# Olfm1, Noelin in Mus musculus [O88998]

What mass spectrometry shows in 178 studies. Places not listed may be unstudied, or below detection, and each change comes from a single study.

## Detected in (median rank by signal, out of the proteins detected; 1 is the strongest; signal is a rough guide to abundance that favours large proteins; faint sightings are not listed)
* cerebrospinal fluid  #320 of 1100 (7 studies, 240 to 480)
* blood plasma  #340 of 900 (8 studies, middle half 290 to 430)
* blood serum  #400 of 950 (2 studies, 340 to 460)
* frontal cortex  #1100 of 5400 (2 studies, 580 to 1600)
* striatum  #1100 of 5100 (9 studies, middle half 990 to 1400)
* bronchoalveolar lavage fluid  #500 of 1100 (1 study)
* prefrontal cortex  #1200 of 5600 (4 studies, 920 to 1300)
* hippocampal neurons  #1400 of 7300 (2 studies, 1100 to 1700)
* hippocampal CA pyramidal cell layer  #1100 of 3800 (1 study)
* olfactory bulb  #1200 of 4800 (2 studies, 790 to 1600)
* cerebral cortex  #1200 of 4800 (14 studies, middle half 980 to 1700)
* hippocampus  #1300 of 4400 (35 studies, middle half 1000 to 1500)
* brain  #1500 of 5500 (38 studies, middle half 1200 to 2100)
* spinal cord  #1500 of 5300 (2 studies, 1200 to 1900)
* hippocampal graft (Homo sapiens with Mus musculus)  #1900 of 7600 (1 study)
* cultured hippocampal neurons  #1400 of 4400 (1 study)
* nucleus pulposus  #1400 of 4300 (1 study)
* cortex  #1600 of 4200 (3 studies, 1200 to 3800)
* dentate gyrus granule cell layer  #1500 of 3700 (1 study)
* thalamus  #2300 of 8800 (1 study)
* synovial fluid  #1200 of 2000 (1 study)
* corpus callosum  #2000 of 5100 (2 studies, 1900 to 2100)
* motor cortex  #1300 of 2100 (1 study)
* mixed forebrain culture  #1700 of 3300 (1 study)
* primary neurons  #2800 of 9200 (1 study)
* nucleus accumbens  #1800 of 3600 (2 studies, 1200 to 2400)
* cerebellum  #2400 of 6000 (7 studies, 1400 to 3600)
* dentate gyrus  #2000 of 3800 (2 studies, 1300 to 2700)
* cortical cultures  #2100 of 4200 (1 study)
* hypothalamus  #2800 of 6700 (4 studies, 2600 to 3500)
* brainstem  #2500 of 5000 (2 studies, 1700 to 3200)
* forebrain excitatory neurons  #2600 of 4700 (1 study)
* cortical neurons  #3000 of 5200 (6 studies, 1600 to 3500)
* cortico-hippocampal neurons  #2600 of 3800 (1 study)
* cortical cultures (Mus musculus with Human alphaherpesvirus 1)  #2700 of 4100 (1 study)
* neural retina  #3600 of 6200 (2 studies, 3400 to 3800)
* astrocytes  #3400 of 5500 (1 study)
* retina  #3600 of 6100 (3 studies, 3400 to 4300)
* blood myeloid cells  #3700 of 6000 (1 study)
* microglia  #4300 of 6300 (1 study)
* forebrain  #4800 of 7600 (1 study)

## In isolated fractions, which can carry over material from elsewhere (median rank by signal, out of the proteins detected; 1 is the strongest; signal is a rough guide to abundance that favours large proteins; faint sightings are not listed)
* brain endothelial cells, extracellular vesicles  #330 of 4900 (1 study)
* prefrontal cortex, synaptic membranes  #400 of 3100 (1 study)
* hippocampus, synaptic membranes  #400 of 2900 (1 study)
* striatum synaptosomes, synaptosomes  #380 of 2500 (1 study)
* hippocampus, synaptosomes  #580 of 4900 (4 studies, 360 to 1100)
* striatum, synaptosomes  #800 of 7800 (1 study)
* brain, membranes  #570 of 3900 (3 studies, 570 to 730)
* cerebral cortex, synaptic fraction  #400 of 1700 (1 study)
* frontal cortex, synaptosomes  #570 of 2800 (1 study)
* brain, synaptosomes  #510 of 1800 (1 study)
* brain, synaptoneurosomes  #830 of 4300 (1 study)
* cerebral cortex, synaptosomes  #1000 of 6400 (2 studies, 850 to 1200)
* synaptosomes  #830 of 3000 (1 study)
* cerebral cortex, synaptoneurosomes  #1200 of 5500 (2 studies, 680 to 1600)
* brain, synaptic vesicles  #880 of 3100 (1 study)
* inferior colliculus, synaptosome-enriched P2 fraction  #1400 of 4700 (1 study)
* cerebral cortex, cytosol  #2400 of 8200 (1 study)

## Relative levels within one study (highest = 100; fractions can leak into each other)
* brain 100, liver 19, kidney 16
* hippocampus 100, cerebral cortex 93, cerebellum 43
* brain 100, liver 11, kidney 9
* brain 100, gonadal adipose tissue 6
* dorsal spinal cord 100, dorsal root ganglion 28, sciatic nerve 24
* frontal cortex 100, hippocampus 92, olfactory bulb 65, septum 46, down to tectum 29

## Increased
* brain of C57BL/6J mice | 4 weeks vs 1 week of age | 1.7× (n=9)
* liver of mice fed a choline-deficient, L-amino acid-defined, high-fat diet | CGI-58 ASO vs control ASO, both on CDAHFD | 1.6× (n=6)
* CD11b-positive microglia isolated from cerebrum of mice | APP NL-G-F knock-in vs wild type, 12 months old | 7.9× (n=3)

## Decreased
* blood plasma of aged female C57BL/6J mice | HFpEF model (high-fat diet plus angiotensin II, vehicle) vs sham control on chow | 1.5× (n=6)
* enriched membrane fraction of mouse brain | Olfm1-3 triple knockout vs wild type | quantified only in wild type (n=3)
* cranial motor neurons induced from mouse embryonic stem cells | cyclopiazonic acid (36 h) vs untreated | 1.4× (n=2)
* RAW264.7-Dox-Cas9 mouse macrophage cells with Cas9 induced by doxycycline | Psmb7 knockout vs ROSA control knockout, untreated | 1.5× (n=3)
* RAW264.7-Dox-Cas9 mouse macrophage cells with Cas9 induced by doxycycline | Psmb7 knockout vs ROSA control knockout, both stimulated with LPS | 1.8× (n=3)
* sciatic nerve of 4-week-old female mice | spared nerve injury vs sham surgery, 14 days after | 1.8× (n=5)
* sciatic nerve of 4-week-old male mice | spared nerve injury vs sham surgery, 14 days after | 1.8× (n=6)

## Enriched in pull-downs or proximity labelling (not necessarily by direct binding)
* streptavidin pull-downs of biotinylated proteins from isolated cortical blood vessels of adult mice with astrocyte-specific AAV expression | astrocyte TurboID endfoot pull-down vs tdTomato control pull-down, both LPS-injected | quantified only in TurboID LPS (n=3)
* biotin-labeled proteins enriched from mouse cerebellum after in vivo photo-proximity labeling with GRID2 nanobody Nb381-DBF and labeling reagent 1 | light irradiation (100 mA) vs no light | 4× (n=2)
* biotin-labeled proteins enriched from mouse cerebellum after in vivo photo-proximity labeling with GRID2 nanobody Nb381-DBF and labeling reagent 1 | light irradiation (50 mA) vs no light | 2.6× (n=2)
* biotin-labeled proteins enriched from mouse cerebellum after in vivo photo-proximity labeling with GRID2 nanobody Nb381-DBF and labeling reagent 2 | light irradiation (100 mA) vs no light | 20× (n=2)
* biotin-labeled proteins enriched from mouse cerebellum after in vivo photo-proximity labeling with GRID2 nanobody Nb381-DBF and labeling reagent 2 | light irradiation (50 mA) vs 0 mA | 15× (n=2); this study has 3 more such comparisons
* primary hippocampal neurons from wild-type neonatal mice cultured to DIV12, biotinylated by antibody-guided proximity labeling | anti-IgLON5 antibody-induced IgLON5 cluster proximity labeling vs control IgG labeling | 6.6× (n=4)

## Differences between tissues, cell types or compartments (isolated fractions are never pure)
* Mus musculus | brain capillary fraction vs whole brain lysate | 4.7× lower (n=4)
* Mus musculus synaptic membranes | cerebellum vs hippocampus, males | 4.7× lower (n=4)
* Mus musculus | cerebellum vs frontal cortex | 3.5× lower (n=8)
* Mus musculus | dentate gyrus granule cells vs CA pyramidal cells | 1.6× lower (n=2)
* Mus musculus | dorsal spinal cord vs dorsal root ganglia | 3.5× higher (n=6)
* Mus musculus | kidney vs brain | 6.2× lower (n=2)
* Mus musculus | kidney vs brain | 11× lower (n=2)
* Mus musculus | liver vs brain | 5.3× lower (n=2)
* Mus musculus | liver vs brain | 9.1× lower (n=2)